== Ndufa2 NADH dehydrogenase [ubiquinone] 1 alpha subcomplex subunit 2 in Mesocricetus auratus ==

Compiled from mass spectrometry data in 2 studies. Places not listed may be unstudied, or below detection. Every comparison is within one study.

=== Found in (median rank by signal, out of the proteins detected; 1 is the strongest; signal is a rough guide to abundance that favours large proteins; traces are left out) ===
- inferior colliculus: rank 400 of 5000 (1 study)
- BHK-21 cells: rank 2400 of 7000 (1 study)

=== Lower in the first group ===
- 4 °C cold exposure vs 37 °C, in hamster BHK-21 fibroblast cells: 1.4-fold (n=4)